## Danio rerio nol10 (Nucleolar protein 10)

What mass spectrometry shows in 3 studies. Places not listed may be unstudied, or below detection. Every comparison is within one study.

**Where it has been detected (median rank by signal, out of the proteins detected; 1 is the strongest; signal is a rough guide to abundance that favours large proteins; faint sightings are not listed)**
  PAC2 cells — no. 3000 of 6400 (1 study)
  embryo — no. 3500 of 7700 (1 study)
  larval trunk — no. 4600 of 6800 (1 study)

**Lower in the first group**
  day 28 (late stationary phase) vs day 4 (early exponential phase) — zebrafish PAC2 embryonic cell line cultured cells — 1.7x (n=3)